Bos taurus SRPX2 Sushi repeat-containing protein SRPX2

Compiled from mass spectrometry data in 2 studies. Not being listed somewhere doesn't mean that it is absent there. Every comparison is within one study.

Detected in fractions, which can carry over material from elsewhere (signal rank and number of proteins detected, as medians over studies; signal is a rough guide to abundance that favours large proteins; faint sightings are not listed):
* ovarian cortex, decellularized extracellular matrix  rank 560 of 1900 (1 study)
* ovarian medulla, decellularized extracellular matrix  rank 630 of 2200 (1 study)

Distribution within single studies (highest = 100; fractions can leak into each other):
* ovarian medulla decellularized extracellular matrix 100, ovarian cortex decellularized extracellular matrix 92, endometrium decellularized extracellular matrix 17

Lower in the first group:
* culture medium of knee articular cartilage explants from 1-2-week-old calves; TNFα/IL-6/sIL-6R cytokines vs untreated: 6.9x (n=3)
* culture medium of knee articular cartilage explants from 1-2-week-old calves; injury plus cytokines vs untreated: 4x (n=3)